**Peroxiredoxin-5 (PRDX5), Macaca mulatta**

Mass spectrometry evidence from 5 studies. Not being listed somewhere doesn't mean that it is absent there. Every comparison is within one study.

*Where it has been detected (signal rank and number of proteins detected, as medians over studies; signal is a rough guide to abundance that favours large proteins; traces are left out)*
adrenal gland; no. 51 of 7100 (1 study)
pituitary gland; no. 71 of 7200 (1 study)
thyroid gland; no. 65 of 5000 (1 study)
hypothalamus; no. 76 of 6100 (1 study)
kidney; no. 97 of 5900 (1 study)
pancreas; no. 100 of 5300 (1 study)
hippocampus; no. 140 of 5800 (1 study)
superior temporal gyrus; no. 150 of 6000 (1 study)
supramarginal gyrus; no. 150 of 6200 (1 study)
thymus; no. 170 of 6800 (1 study)
fallopian tube; no. 180 of 6400 (1 study)
ovary; no. 150 of 4400 (1 study)
frontal pole; no. 180 of 6000 (1 study)
heart; no. 140 of 3300 (1 study)
stomach; no. 210 of 6600 (1 study)
cecum; no. 230 of 6500 (1 study)
primary visual cortex; no. 100 of 1200 (1 study)
liver; no. 210 of 4900 (1 study)
spleen; no. 270 of 6400 (1 study)
lung; no. 270 of 6200 (1 study)
skin of back; no. 260 of 5300 (1 study)
entorhinal cortex; no. 140 of 1300 (1 study)
dorsolateral prefrontal cortex; no. 130 of 1100 (1 study)
uterus; no. 280 of 4800 (1 study)
aortic arch; no. 290 of 4800 (1 study)
ileocecum; no. 310 of 5300 (1 study)
facial skin; no. 250 of 3400 (1 study)
carotid artery; no. 300 of 4500 (1 study)
duodenum; no. 370 of 5900 (1 study)
skeletal muscle; no. 250 of 2000 (1 study)
femoral artery; no. 350 of 3500 (1 study)
femoral vein; no. 530 of 3300 (1 study)
seminal plasma; no. 500 of 1600 (1 study)

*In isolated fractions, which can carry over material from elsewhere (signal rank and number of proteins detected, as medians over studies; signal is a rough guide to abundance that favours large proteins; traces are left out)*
prefrontal cortex, heat-stable fraction; no. 160 of 1200 (1 study)

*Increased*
gestation day 110 vs day 85 — albumin-depleted amniotic fluid from pregnant rhesus macaques — 1.7-fold (n=7)
gestation day 135 vs day 85 — albumin-depleted amniotic fluid from pregnant rhesus macaques — 1.8-fold (n=7)